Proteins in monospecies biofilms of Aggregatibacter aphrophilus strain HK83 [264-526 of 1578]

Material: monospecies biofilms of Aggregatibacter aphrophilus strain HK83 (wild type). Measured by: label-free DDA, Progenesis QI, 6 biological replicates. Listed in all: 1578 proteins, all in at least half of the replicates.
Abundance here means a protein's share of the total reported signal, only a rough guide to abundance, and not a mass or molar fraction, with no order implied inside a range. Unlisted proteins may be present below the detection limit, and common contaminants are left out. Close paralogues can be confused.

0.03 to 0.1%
gene	description
ansB	Probable L-asparaginase periplasmic
arcA	Dye resistance protein
artI_1	ABC transporter arginine-binding protein
asnS	Asparagine--tRNA ligase
atpC	ATP synthase epsilon chain
azoR	FMN dependent NADH:quinone oxidoreductase
bamD	Outer membrane protein assembly factor BamD
citF	Citrate lyase alpha chain
cpdB	2',3'-cyclic-nucleotide 2'-phosphodiesterase/3'-nucleotidase
cspD	Cold shock-like protein CspD
deoC	Deoxyribose-phosphate aldolase
dld	Quinone-dependent D-lactate dehydrogenase
DOL88_00085	Glycosyl transferase
DOL88_00975	YadA_anchor domain-containing protein
DOL88_01010	Methionine biosynthesis PLP-dependent protein
DOL88_01125	Ornithine carbamoyltransferase
DOL88_01225	DNA helicase
DOL88_01790	2-oxoglutarate reductase
DOL88_02850	Acyl carrier protein
DOL88_03115	Nitric-oxide reductase large subunit
DOL88_03755	Oxoglutarate dehydrogenase (succinyl-transferring)
DOL88_03935	Iron-sulfur cluster-binding protein
DOL88_04390	Iron-sulfur cluster carrier protein
DOL88_04550	VacJ family lipoprotein
DOL88_04590	Purine nucleoside phosphoramidase
DOL88_04935	Galactose/methyl galactoside import ATP-binding protein MglA
DOL88_05825	Arginine ABC transporter substrate-binding protein
DOL88_05890	Flp family type IVb pilin
DOL88_06425	Aminotransferase
DOL88_06470	DUF4198 domain-containing protein
DOL88_06645	Ribonucleoside-diphosphate reductase
DOL88_06880	Uncharacterized protein
DOL88_07175	Anaerobic C4-dicarboxylate transporter
DOL88_07225	SH3 domain-containing protein
DOL88_07495	M48 family peptidase
DOL88_07895	Branched-chain-amino-acid aminotransferase
DOL88_08685	DUF3298 domain-containing protein
DOL88_08900	Uncharacterized protein
DOL88_08910	Uncharacterized protein
DOL88_08940	Uncharacterized protein
DOL88_09400	Type VI secretion system tip protein VgrG
DOL88_09695	DUF853 domain-containing protein
DOL88_09930	Helix-hairpin-helix domain-containing protein
DOL88_09945	Multifunctional transcriptional regulator/nicotinamide-nucleotide adenylyltransferase/ribosylnicotinamide kinase NadR
DOL88_10155	Polysaccharide pyruvyl transferase
DOL88_10400	Peptidylprolyl isomerase
DOL88_10470	WD40 repeat domain-containing protein
DOL88_10640	PTS transporter subunit IICB
DOL88_11020	Anaerobic ribonucleoside-triphosphate reductase
DOL88_11080	Copper chaperone
DOL88_11110	Thiol:disulfide interchange protein
DPV99_02675	Metal ABC transporter substrate-binding protein
DPV99_09325	Adenylosuccinate lyase
DPV99_09405	Uncharacterized lipoprotein
DPV99_10110	C-type lysozyme inhibitor
DPV99_10565	Peptidyl-prolyl cis-trans isomerase
DPV99_11605	Lactate utilization protein C
efp	Elongation factor P
fbp	Fructose-1,6-bisphosphatase class 1
fdnG	Formate dehydrogenase-N subunit alpha
folD	Bifunctional protein FolD
ftsA	Cell division protein FtsA
glgA	Glycogen synthase
glgB	1,4-alpha-glucan branching enzyme GlgB
glnA	Glutamine synthetase
hflC	Protein HflC
ileS	Isoleucine--tRNA ligase
iscS	Cysteine desulfurase IscS
lpoA	Penicillin-binding protein activator LpoA
lpxA	Acyl-[acyl-carrier-protein]--UDP-N-acetylglucosamine O-acyltransferase
mrcA_1	DD-transpeptidase
mscL	Large-conductance mechanosensitive channel
mukE	Chromosome partition protein MukE
NCTC5908_00095	Lipoprotein
NCTC5908_02162	Dithiol-disulfide isomerase
NCTC5908_02740	Putative kinase inhibitor protein
nfuA	Fe/S biogenesis protein NfuA
nrdB_2	Ribonucleoside-diphosphate reductase
nrfC	Cytochrome c nitrite reductase Fe-S protein
pheT	Phenylalanine--tRNA ligase beta subunit
potA	Spermidine/putrescine import ATP-binding protein PotA
proQ	RNA chaperone ProQ
pyrF	Orotidine 5'-phosphate decarboxylase
pyrG	CTP synthase
rfbD	Probable UDP-galactopyranose mutase
rplO	50S ribosomal protein L15
rpmB	50S ribosomal protein L28
rpmD	50S ribosomal protein L30
rpoD	RNA polymerase sigma factor RpoD
secA	Protein translocase subunit SecA
secB	Protein-export protein SecB
seqA	Negative modulator of initiation of replication
serS	Serine--tRNA ligase
sucD	Succinate--CoA ligase
thrS	Threonine--tRNA ligase
trpS	Tryptophan--tRNA ligase
tyrS	Tyrosine--tRNA ligase
yiiS	DUF406 family protein
znuA	High-affinity zinc uptake system protein ZnuA
zwf	Glucose-6-phosphate 1-dehydrogenase

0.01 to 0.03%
symbol	description
accC	Biotin carboxylase
accD	Acetyl-coenzyme A carboxylase carboxyl transferase subunit beta
alaS	Alanine--tRNA ligase
arcC	Carbamate kinase
argG	Argininosuccinate synthase
atpH	ATP synthase subunit delta
bamE	Outer membrane protein assembly factor BamE
bioB	Biotin synthase
cas8c	Type I-C CRISPR-associated protein Cas8c/Csd1
ccmE	Cytochrome c-type biogenesis protein CcmE
clpX	ATP-dependent Clp protease ATP-binding subunit ClpX
cpdA	3',5'-cyclic adenosine monophosphate phosphodiesterase CpdA
crp	cAMP regulatory protein
cydB	Cytochrome d ubiquinol oxidase subunit 2
DOL88_00170	Uncharacterized protein
DOL88_00530	RNA-binding transcriptional accessory protein
DOL88_00565	Protein-export membrane protein SecG
DOL88_00870	Enoyl-CoA hydratase
DOL88_01030	Aspartokinase
DOL88_01235	Methionine synthase
DOL88_01460	GMP/IMP nucleotidase
DOL88_01515	Glucose-1-phosphatase
DOL88_01630	Thioredoxin-disulfide reductase
DOL88_02155	LTA synthase family protein
DOL88_02195	Efflux RND transporter periplasmic adaptor subunit
DOL88_02245	Serine protease
DOL88_02290	Phosphocarrier protein HPr
DOL88_02315	DUF413 domain-containing protein
DOL88_02550	Outer membrane protein slp
DOL88_02685	Gfo/Idh/MocA family oxidoreductase
DOL88_03105	Bifunctional metallophosphatase/5'-nucleotidase
DOL88_03170	YhcH/YjgK/YiaL family protein
DOL88_03230	Glycerate kinase
DOL88_03265	Phospholipid-binding protein MlaC
DOL88_03610	HTH OST-type domain-containing protein
DOL88_03930	(Fe-S)-binding protein
DOL88_03970	ABC transporter ATP-binding protein
DOL88_04100	Sialic acid-binding protein
DOL88_04425	Iron-sulfur cluster assembly scaffold protein IscU
DOL88_04445	Inositol-1-monophosphatase
DOL88_04450	Uncharacterized protein
DOL88_04645	Signal peptidase I
DOL88_04705	Putative sulfurtransferase YedF
DOL88_04870	Sugar transporter
DOL88_04945	LacI family DNA-binding transcriptional regulator
DOL88_05290	GNAT family N-acetyltransferase
DOL88_05465	Lactase
DOL88_05545	Aminopeptidase PepB
DOL88_05615	Cupin domain
DOL88_05700	TonB-dependent copper receptor
DOL88_05910	Type II and III secretion system protein family protein
DOL88_05945	Pilus assembly protein
DOL88_05950	Pilus assembly protein TadF
DOL88_06130	Trimethylamine-N-oxide reductase
DOL88_06175	Stringent starvation protein A
DOL88_06280	Hydrogenase 2 large subunit
DOL88_06740	Glycerol-3-phosphate dehydrogenase/oxidase
DOL88_06935	Peptidyl-prolyl cis-trans isomerase
DOL88_07675	Aldehyde-alcohol dehydrogenase
DOL88_07855	LysR family transcriptional regulator
DOL88_08035	DUF4325 domain-containing protein
DOL88_08270	
DOL88_08605	Murein hydrolase activator NlpD
DOL88_08905	Virulence factor SrfB
DOL88_08915	Uncharacterized protein
DOL88_08920	VWA domain-containing protein
DOL88_08945	Uncharacterized protein
DOL88_09010	Uncharacterized protein
DOL88_09405	Rhodanese-like domain-containing protein
DOL88_09595	Transporter
DOL88_09730	DNA-binding response regulator
DOL88_10110	Bifunctional aspartokinase/homoserine dehydrogenase
DOL88_10270	Lipoprotein
DOL88_10525	Glutaredoxin 2
DOL88_10655	Uncharacterized protein
DOL88_10810	Opacity protein and related surface antigens
DOL88_11060	Beta sliding clamp
DOL88_11070	Class I SAM-dependent methyltransferase
DOL88_11245	PTS maltose transporter subunit IIBC
DPV99_02820	Uncharacterized protein
DPV99_03460	Probable transcriptional regulatory protein DPV99_03460
DPV99_07295	ADP-ribose diphosphatase
DPV99_08340	PTS fructose transporter subunit EIIBC
DPV99_08815	Uncharacterized protein
DPV99_10075	Phosphoglycolate phosphatase
DPV99_10405	DUF1794 domain-containing protein
erpA	Iron-sulfur cluster insertion protein ErpA
ettA	Energy-dependent translational throttle protein EttA
fabA	3-hydroxydecanoyl-[acyl-carrier-protein] dehydratase
fabD	Malonyl CoA-acyl carrier protein transacylase
fdhE	Protein FdhE homolog
fecB	Fe(3+)-dicitrate ABC transporter substrate-binding protein FecB
ffh	Signal recognition particle protein
fldA	Flavodoxin
ftsH	ATP-dependent zinc metalloprotease FtsH
galE	UDP-glucose 4-epimerase
glgX	Glycogen debranching enzyme GlgX
glnS	Glutamine--tRNA ligase
glpT	Glycerol-3-phosphate transporter
gltS	Sodium/glutamate symporter
gltX	Glutamate--tRNA ligase
glyQ	Glycine--tRNA ligase alpha subunit
gpt	Xanthine-guanine phosphoribosyltransferase
grxD	Glutaredoxin
gshAB	Glutathione biosynthesis bifunctional protein GshAB
gyrA	DNA gyrase subunit A
hemE	Uroporphyrinogen decarboxylase
hldE	Bifunctional protein HldE
hslU	ATP-dependent protease ATPase subunit HslU
icmF	Type VI secretion system membrane subunit TssM
idhA	Inositol 2-dehydrogenase
ihfB	Integration host factor subunit beta
iolB	5-deoxy-glucuronate isomerase
ispG	4-hydroxy-3-methylbut-2-en-1-yl diphosphate synthase (flavodoxin)
kdsA	2-dehydro-3-deoxyphosphooctonate aldolase
ldhA	2-hydroxyacid dehydrogenase
leuS	Leucine--tRNA ligase
lolA	Outer-membrane lipoprotein carrier protein
lpxC	UDP-3-O-acyl-N-acetylglucosamine deacetylase
luxS	S-ribosylhomocysteine lyase
lysS	Lysine--tRNA ligase
metE	5-methyltetrahydropteroyltriglutamate--homocysteine methyltransferase
metK	S-adenosylmethionine synthase
mnmG	tRNA uridine 5-carboxymethylaminomethyl modification enzyme MnmG
murA	UDP-N-acetylglucosamine 1-carboxyvinyltransferase
nagK	N-acetyl-D-glucosamine kinase
nanA	N-acetylneuraminate lyase
NCTC5906_00378	O-Methyltransferase involved in polyketide biosynthesis
NCTC5906_00854	Putative nicotinate phosphoribosyltransferase
NCTC5908_00339	YciI-like protein
NCTC5908_00794	Uncharacterized protein conserved in bacteria
NCTC5908_02311	Uncharacterized protein conserved in bacteria
NCTC5908_02348	Lipoprotein
NCTC5908_02358	Phosphate transport regulator (Distant homolog of PhoU)
ndk	Nucleoside diphosphate kinase
nfsA	Oxygen-insensitive NADPH nitroreductase
nupX	Nucleoside permease
nusA	Transcription termination/antitermination protein NusA
pcp	PAL cross-reacting lipoprotein
pfkA	ATP-dependent 6-phosphofructokinase
pgl	6-phosphogluconolactonase
proS	Proline--tRNA ligase
prs	Ribose-phosphate pyrophosphokinase
putP	Sodium/proline symporter
rpmA	50S ribosomal protein L27
rpmC	50S ribosomal protein L29
rpmE	50S ribosomal protein L31
rpoZ	DNA-directed RNA polymerase subunit omega
rpsU	30S ribosomal protein S21
secF	Protein-export membrane protein SecF
selA	L-seryl-tRNA(Sec) selenium transferase
selB	Selenocysteine-specific translation elongation factor
sppA	Protease 4
tatA	Sec-independent protein translocase protein TatA
tkt	Transketolase
topA	DNA topoisomerase 1
tssK	Type VI secretion system baseplate subunit TssK
udk	Uridine kinase
usg	USG-1 protein
yadA_3	Adhesin yadA
yajC	Sec translocon accessory complex subunit YajC
ydjH	Uncharacterized sugar kinase ydjH
zipA	Cell division protein ZipA